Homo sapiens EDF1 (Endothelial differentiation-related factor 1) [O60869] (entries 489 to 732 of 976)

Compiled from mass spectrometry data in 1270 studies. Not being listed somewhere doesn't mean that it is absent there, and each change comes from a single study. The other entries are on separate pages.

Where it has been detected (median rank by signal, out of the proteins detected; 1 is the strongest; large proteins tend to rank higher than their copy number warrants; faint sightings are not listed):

- SK-HEP-1 cells [#1300 of 3600 (1 study)]
- MO3.13 cells [#890 of 1700 (1 study)]
- bone marrow mesenchymal stem cells [#1400 of 4000 (3 studies, 560 to 1500)]
- SK-N-BE(2) cells (Homo sapiens with Human alphaherpesvirus 3) [#1600 of 5600 (1 study)]
- SW48 cells [#1300 of 3400 (1 study)]
- kidney [#1400 of 3900 (5 studies, 1300 to 3700)]
- peripheral blood leukemia cells [#1600 of 5600 (3 studies, 1600 to 1800)]
- nasal mucosa [#1400 of 4000 (1 study)]
- podocytes [#1100 of 2700 (2 studies, 1000 to 1200)]
- EGI-1 cells [#1700 of 5800 (1 study)]
- ME-1 cells [#1700 of 5800 (1 study)]
- MelJuSo cells [#1500 of 5000 (2 studies, 1400 to 1700)]
- lymph node perfusate [#840 of 1500 (1 study)]
- CD8+ T cells [#1000 of 2100 (3 studies, 490 to 1100)]
- MCF10A cells [#1500 of 4500 (10 studies, middle half 1200 to 1800)]
- HPDE cells [#1100 of 2500 (1 study)]
- muscle-tendon tissue [#1200 of 3000 (1 study)]
- HGEK-16 gingival keratinocytes (Homo sapiens with Aggregatibacter aphrophilus) [#1300 of 3300 (1 study)]
- HFFF-TERT fibroblasts [#1800 of 6900 (2 studies, 1700 to 2000)]
- dermal fibroblasts [#1600 of 5300 (8 studies, middle half 1400 to 1700)]
- peripheral blood AML blasts [#1600 of 5500 (1 study)]
- alveolar type 2 epithelial cells [#1100 of 2600 (1 study)]
- AML blasts [#1700 of 5800 (2 studies)]
- choroid plexus organoids [#1800 of 6300 (1 study)]
- pancreatic stellate cells [#1100 of 2600 (2 studies, 660 to 1600)]
- SW1990 cells [#1900 of 7000 (1 study)]
- RH36 cells [#1500 of 4300 (1 study)]
- hippocampus [#1400 of 4200 (3 studies, 1300 to 3300)]
- liver metastasis [#1900 of 7000 (1 study)]
- A375 cells [#1700 of 6000 (13 studies, middle half 900 to 2200)]
- stratum corneum [#1300 of 3500 (1 study)]
- OCI-AML2 cells [#1600 of 5200 (2 studies, 980 to 2300)]
- hepatic stellate cells [#1800 of 6400 (1 study)]
- monocyte-derived mature dendritic cells [#1400 of 3900 (1 study)]
- HPAC cells [#1100 of 2400 (3 studies, 960 to 2000)]
- prostate [#1500 of 4700 (2 studies, 1500 to 1600)]
- neuroepithelial stem cells [#1300 of 3200 (1 study)]
- WM-266-4 cells [#1100 of 2500 (1 study)]
- MRC-5 cells (Homo sapiens with Simian adenovirus Y25 with Severe acute respiratory syndrome coronavirus 2) [#1800 of 5900 (1 study)]
- N/TERT keratinocytes [#1600 of 4700 (1 study)]
- nasal epithelium ALI culture [#1500 of 4300 (1 study)]
- PSN1 cells [#2200 of 8900 (1 study)]
- hepatocytes [#1500 of 4100 (7 studies, 520 to 2000)]
- ovarian carcinoma [#1500 of 4400 (1 study)]
- Capan-2 cells [#1100 of 2400 (3 studies, 980 to 1600)]
- A549 cells (Homo sapiens with Influenza B virus) [#1700 of 5300 (1 study)]
- A549 cells (Homo sapiens with Influenza A virus) [#1900 of 7100 (4 studies, 850 to 2300)]
- cerebellum [#1400 of 3700 (3 studies, 1400 to 2000)]
- PeTa cells [#1400 of 3700 (1 study)]
- cortical organoids [#1600 of 4900 (4 studies, 750 to 3200)]
- iPSC-derived cardiac cells [#1900 of 6800 (1 study)]
- A673 cells [#1800 of 5900 (2 studies, 1500 to 2100)]
- TEX cells [#1900 of 6800 (1 study)]
- urothelial cells [#2000 of 7500 (1 study)]
- NCI-H660 cells [#2300 of 9500 (1 study)]
- CaOV3 cells [#1700 of 5000 (1 study)]
- monocyte-derived macrophages [#1800 of 5700 (6 studies, 820 to 2200)]
- Huh7 cells (Homo sapiens with Zika virus) [#1000 of 1800 (1 study)]
- CD34+ bone marrow cells [#1500 of 4100 (1 study)]
- urothelial cells (Homo sapiens with BK polyomavirus) [#2000 of 7500 (1 study)]
- HL-60 cells [#1800 of 5700 (3 studies, 910 to 3200)]
- HGEK-16 gingival keratinocytes (Homo sapiens with Aggregatibacter actinomycetemcomitans) [#1400 of 3300 (1 study)]
- A431/CCKBR cells [#1400 of 3500 (1 study)]
- KYSE-270 cells [#2200 of 8300 (1 study)]
- skin [#1500 of 4100 (6 studies, 240 to 3600)]
- skeletal muscle [#1200 of 2700 (11 studies, middle half 900 to 1500)]
- type 2 skeletal muscle fibers [#1000 of 1900 (1 study)]
- tumor interstitial fluid [#1100 of 2200 (1 study)]
- MDA-MB-415 cells [#1500 of 4000 (1 study)]
- breast tumor [#1500 of 4100 (7 studies, 470 to 2700)]
- colorectal adenoma [#1900 of 6300 (2 studies, 800 to 3000)]
- H441 cells [#2100 of 7600 (3 studies, 1800 to 2100)]
- HFFF-TERT fibroblasts (Homo sapiens with Vaccinia virus) [#2000 of 6900 (2 studies, 1800 to 2300)]
- cardiac organoids [#1700 of 5000 (2 studies, 1400 to 2000)]
- UMRC-2 cells [#1200 of 2400 (1 study)]
- A375R cells [#1800 of 5600 (1 study)]
- 92-1 cells [#1300 of 2900 (1 study)]
- memory T cells [#1800 of 5500 (1 study)]
- SK-N-SH cells [#1400 of 3300 (1 study)]
- cortical neurons [#1100 of 2200 (1 study)]
- ACHN cells [#1400 of 3400 (1 study)]
- oocytes [#1100 of 1900 (1 study)]
- nasal epithelium ALI culture (Homo sapiens with Severe acute respiratory syndrome coronavirus 2) [#1600 of 4300 (1 study)]
- thyroid gland [#1500 of 4000 (3 studies, 170 to 2200)]
- fibroblasts (Homo sapiens with human cytomegalovirus) [#2000 of 6600 (1 study)]
- LNCaP-abl cells [#1100 of 1900 (1 study)]
- A549-hACE2 cells (Homo sapiens with Severe acute respiratory syndrome coronavirus 2) [#2000 of 6700 (1 study)]
- iPSC-derived cortical neurons [#1800 of 5500 (2 studies, 860 to 2800)]
- N/TERT-1 keratinocytes [#2100 of 6900 (1 study)]
- neutrophils [#1300 of 2900 (5 studies, 280 to 3200)]
- HPAF-II cells [#1500 of 3800 (2 studies, 1200 to 1900)]
- DKFZ-BT40 cells [#1900 of 5600 (1 study)]
- H4 cells [#1800 of 5100 (1 study)]
- intestinal epithelial cell monolayers [#1900 of 5500 (1 study)]
- pancreatic duct-like organoids [#1800 of 5200 (2 studies, 1400 to 2200)]
- cerebral cortex [#1900 of 5500 (5 studies, 1800 to 2300)]
- LNCaP cells [#1800 of 5000 (8 studies, middle half 1400 to 2100)]
- monocyte-derived mature dendritic cells (Homo sapiens with Human alphaherpesvirus 2) [#1600 of 3900 (1 study)]
- iPSC-derived macrophages [#1700 of 4500 (4 studies, 1600 to 3900)]
- bone marrow mesenchymal progenitor cells [#1500 of 3500 (1 study)]
- umbilical cord blood [#1200 of 2200 (1 study)]
- fibroblasts (Homo sapiens with Human betaherpesvirus 5) [#2100 of 6900 (1 study)]
- HSMM-C3 cells [#1600 of 4100 (1 study)]
- cerebellar cortex [#990 of 1500 (1 study)]
- HepaRG cells [#1200 of 2200 (2 studies, 1100 to 1300)]
- synovial membrane [#2200 of 7000 (1 study)]
- blood neutrophils [#1600 of 3900 (8 studies, middle half 1200 to 1800)]
- cytotrophoblast progenitor cells [#1400 of 2900 (1 study)]
- SUP-T1 cells [#1300 of 2700 (2 studies, 900 to 1800)]
- esophageal epithelium [#1300 of 2500 (1 study)]
- Hs 766T cells [#1300 of 2400 (2 studies, 970 to 1600)]
- monocyte-derived mature dendritic cells (Homo sapiens with Human alphaherpesvirus 1) [#1600 of 3900 (1 study)]
- skin tumor [#2100 of 6500 (1 study)]
- skeletal muscle fibers [#1200 of 2100 (6 studies, 600 to 2000)]
- amniotic fluid cells [#1400 of 2700 (1 study)]
- A549-hACE2 cells [#2100 of 6700 (1 study)]
- internal thoracic artery endothelial cells [#1400 of 3000 (1 study)]
- Caki-1 cells [#1400 of 2800 (2 studies, 1300 to 1400)]
- kidney cortex [#1500 of 3100 (3 studies, 220 to 2100)]
- soleus muscle [#1800 of 4700 (2 studies, 970 to 2600)]
- left ventricle [#1900 of 5000 (5 studies, 1100 to 2600)]
- coronary artery smooth muscle cells [#1600 of 3800 (1 study)]
- glomerulus [#1100 of 1900 (3 studies, 980 to 1400)]
- kidney tubules [#1900 of 5000 (1 study)]
- metastatic pancreatic ductal adenocarcinoma tumor [#2200 of 7000 (1 study)]
- high-grade glioma [#1600 of 3500 (2 studies, 1500 to 1600)]
- intestinal organoid monolayers (Homo sapiens with microbial community) [#2100 of 6300 (1 study)]
- bone marrow stromal stem cells [#1600 of 3700 (1 study)]
- RERF-LC-KJ cells [#1500 of 3300 (1 study)]
- bone marrow mesenchymal stromal cells [#1900 of 4800 (2 studies, 1400 to 2300)]
- CFPAC-1 cells [#1300 of 2200 (2 studies, 1200 to 1300)]
- brain [#1900 of 5100 (3 studies, 1500 to 3000)]
- SUIT-2.028 cells [#1100 of 1700 (1 study)]
- endothelial cells [#1800 of 4300 (1 study)]
- jejunal enterocytes [#2100 of 6200 (1 study)]
- HFF-1 cells (Homo sapiens with Human betaherpesvirus 5) [#1900 of 5100 (1 study)]
- PEO1 cells [#2200 of 6300 (1 study)]
- urothelial tumor cells [#1700 of 3700 (1 study)]
- granulosa cells [#1600 of 3400 (3 studies, 1000 to 2200)]
- type 1 skeletal muscle fibers [#1200 of 1900 (1 study)]
- ascending colon [#1300 of 2300 (1 study)]
- honeycomb cyst airway [#1600 of 3500 (1 study)]
- KARPAS-45 cells [#1600 of 3400 (1 study)]
- middle temporal gyrus [#1600 of 3200 (1 study)]
- THP-1 cells (Homo sapiens with Mycobacterium marinum) [#1500 of 3100 (1 study)]
- PEER cells [#1600 of 3400 (1 study)]
- SK-N-SH cells (Homo sapiens with Japanese encephalitis virus) [#1600 of 3200 (1 study)]
- sensorimotor cortex [#1600 of 3200 (1 study)]
- liver [#1900 of 4700 (17 studies, middle half 1400 to 2600)]
- 3D bone model [#1600 of 3300 (1 study)]
- SK-N-SH cells (Homo sapiens with West Nile virus) [#1600 of 3200 (1 study)]
- conventional CD4+ T cells [#1600 of 3000 (1 study)]
- acute myeloid leukemia cells [#1900 of 4300 (1 study)]
- OMM2.3 cells [#1600 of 3300 (1 study)]
- skull [#2100 of 5100 (1 study)]
- iPSC-derived microglia [#2300 of 6500 (3 studies, 2000 to 3000)]
- adipose-derived stem cells [#1600 of 3100 (1 study)]
- 451Lu cells [#1800 of 4000 (1 study)]
- WaGa cells (Homo sapiens with Merkel cell polyomavirus) [#1900 of 4200 (1 study)]
- macrophages [#1800 of 3900 (1 study)]
- Huh7 cells (Homo sapiens with Dengue virus) [#1200 of 1800 (1 study)]
- cervical squamous cell carcinoma cells [#2300 of 6300 (1 study)]
- retinal pigment epithelium [#2500 of 7100 (1 study)]
- pheochromocytoma cells [#1800 of 3600 (1 study)]
- naive pluripotent stem cells [#1900 of 4300 (1 study)]
- air-liquid interface bronchial epithelial cultures (Homo sapiens with Rhinovirus C) [#1300 of 1900 (1 study)]
- OV231 cells [#2500 of 7200 (1 study)]
- hepatocyte spheroids [#1700 of 3200 (3 studies, 1500 to 2000)]
- tumor pericytes [#2200 of 5600 (1 study)]
- TT cells [#2700 of 8100 (1 study)]
- mature monocyte-derived dendritic cells [#1800 of 3800 (1 study)]
- iPSC-derived endothelial cells [#2400 of 6700 (1 study)]
- Panc 10.05 cells [#2200 of 5500 (1 study)]
- iPSC-derived astrocytes [#2500 of 6900 (3 studies, 1500 to 3500)]
- hippocampal graft (Homo sapiens with Mus musculus) [#2600 of 7600 (1 study)]
- MAST109 cells [#2800 of 8700 (1 study)]
- renal proximal tubular epithelial cells (Homo sapiens with BK polyomavirus) [#2600 of 7500 (1 study)]
- mature monocyte-derived dendritic cells (Homo sapiens with human herpesvirus 2) [#1900 of 3800 (1 study)]
- urothelial tumoroids [#1900 of 3800 (1 study)]
- regulatory T cells [#1700 of 3100 (1 study)]
- CD8+ T cell clones [#1700 of 2800 (1 study)]
- Hs 578T cells [#2400 of 5600 (2 studies, 1300 to 3500)]
- CD3+ T cells [#1800 of 3100 (1 study)]
- jejunal mucosa [#2500 of 6400 (1 study)]
- transplanted colon organoids [#2200 of 4700 (1 study)]
- colon mucosa [#1900 of 3700 (2 studies, 1700 to 2200)]
- femoral artery [#1900 of 3600 (1 study)]
- mature monocyte-derived dendritic cells (Homo sapiens with human herpesvirus 1) [#2000 of 3800 (1 study)]
- Mast97 cells [#3000 of 8700 (1 study)]
- Tig120 fibroblasts [#1900 of 3500 (1 study)]
- bone marrow stromal cells [#1700 of 2800 (2 studies, 610 to 2800)]
- vertebra bone marrow [#2400 of 5400 (1 study)]
- K029A cells [#2600 of 6600 (1 study)]
- kidney tubulointerstitium [#2700 of 6800 (1 study)]
- colon submucosa/wall [#1800 of 3000 (1 study)]
- proximal tubular epithelial cells [#2600 of 6400 (1 study)]
- renal proximal tubular epithelial cells [#2800 of 7500 (1 study)]
- LS1034 cells [#2900 of 7900 (1 study)]
- MUTZ-3 cells [#2100 of 4200 (1 study)]
- MKL-1 cells (Homo sapiens with Merkel cell polyomavirus) [#2000 of 3900 (1 study)]
- skull bone marrow [#2200 of 4300 (1 study)]
- SU.86.86 cells [#2900 of 7900 (1 study)]
- premotor cortex [#2000 of 3700 (1 study)]
- SF188 cells [#1700 of 2800 (1 study)]
- HepAD38 cells [#2200 of 4400 (1 study)]
- KCNR cells [#3100 of 8700 (1 study)]
- bladder cancer cell lines [#2300 of 4900 (1 study)]
- JJN-3 cells [#3100 of 8400 (1 study)]
- tear fluid [#1700 of 2600 (2 studies, 1200 to 2300)]
- NCI-H929 cells [#3200 of 8500 (1 study)]
- heart left ventricle [#2800 of 6800 (2 studies, 2200 to 3500)]
- low-density neutrophils [#2000 of 3200 (1 study)]
- fibroblastic foci [#1800 of 2700 (1 study)]
- brown adipocytes [#1900 of 3100 (1 study)]
- diffuse intrinsic pontine glioma cells [#2000 of 3300 (1 study)]
- CuFi-5 cells [#2100 of 3700 (1 study)]
- NCI-H838 cells [#2000 of 3100 (1 study)]
- carotid atherosclerotic plaque [#2400 of 4400 (1 study)]
- OMM2.5 cells [#2100 of 3400 (1 study)]
- skeletal muscle myotubes [#2200 of 3600 (1 study)]
- breast [#2900 of 6600 (2 studies, 1300 to 4600)]
- iPSC-derived cardioids [#2500 of 4600 (1 study)]
- thoracic aorta [#3000 of 6800 (1 study)]
- placental villi (Homo sapiens with Zika virus) [#2100 of 3200 (1 study)]
- substantia nigra [#2600 of 5000 (2 studies, 1800 to 3400)]
- differentiated neurons [#2100 of 3200 (1 study)]
- circulating osteoprogenitor cells [#2000 of 2900 (1 study)]
- urinary bladder [#2500 of 4600 (1 study)]
- COR-L24 cells [#3400 of 8500 (1 study)]
- stem cell-derived cardiomyocyte aggregates [#2400 of 4000 (1 study)]
- pancreatic cancer cell lines [#2200 of 3500 (1 study)]
- pleura [#2800 of 5500 (1 study)]
- white matter [#2700 of 4700 (2 studies, 1400 to 3900)]
- anterior lens capsule [#2900 of 5500 (1 study)]
- placental villi [#2200 of 3200 (1 study)]
- craniopharyngioma [#2900 of 5300 (1 study)]
- temporal cortex [#2900 of 5300 (1 study)]
- adrenal gland [#3200 of 6300 (1 study)]
- HCCLM3 cells [#3100 of 5800 (1 study)]
- skin-derived mast cells [#2600 of 4100 (1 study)]
- bile duct [#2800 of 4600 (1 study)]
- pancreatic stroma [#3100 of 5300 (1 study)]
- D283 Med cells [#4200 of 9600 (1 study)]
- iPSC-derived retinal pigment epithelium [#3800 of 7600 (1 study)]